Title: Npnt, Nephronectin, Rattus norvegicus

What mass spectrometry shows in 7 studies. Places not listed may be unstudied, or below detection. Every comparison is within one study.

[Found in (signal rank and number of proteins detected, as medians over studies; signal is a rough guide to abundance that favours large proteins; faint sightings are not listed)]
glomerulus; no. 690 of 6200 (1 study)
kidney; no. 1800 of 6500 (2 studies)
lung; no. 2200 of 7600 (2 studies, 310 to 4200)
kidney tubules; no. 3200 of 5900 (1 study)
INS-1E cells; no. 5900 of 10000 (1 study)

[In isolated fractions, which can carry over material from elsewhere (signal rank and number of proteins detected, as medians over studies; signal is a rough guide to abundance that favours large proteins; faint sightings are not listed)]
INS-1E cells, nucleus; no. 2700 of 9300 (1 study)

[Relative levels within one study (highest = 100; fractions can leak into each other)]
lung 100, kidney 14
fractions of INS-1E cells: nucleus 100, membranes 44, whole 23

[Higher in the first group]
1 day of differentiation vs undifferentiated myoblasts — membrane-enriched fraction of rat L6 myoblast cell line differentiated into myotubes — 1.6× (n=3)
3 days of differentiation vs undifferentiated myoblasts — membrane-enriched fraction of rat L6 myoblast cell line differentiated into myotubes — 1.9× (n=3)
7-day myotubes vs undifferentiated myoblasts — membrane-enriched fraction of rat L6 myoblast cell line differentiated into myotubes — 1.6× (n=3)

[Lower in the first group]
thapsigargin 200 nM (16 h) vs untreated — rat INS-1E insulinoma cells — 1.4× (n=2)
thapsigargin 200 nM (24 h) vs untreated — rat INS-1E insulinoma cells — 1.6× (n=2)

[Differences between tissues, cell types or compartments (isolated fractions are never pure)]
membrane fraction vs total lysate — Rattus norvegicus INS-1E cells — 1.5× higher (n=3)
nucleus vs total lysate — Rattus norvegicus INS-1E cells — 4.1× higher (n=3)
tubules vs glomeruli, after ex vivo perifusion — Rattus norvegicus — 14× lower (n=3)
lung vs kidney — Rattus norvegicus — 6.6× higher (n=4)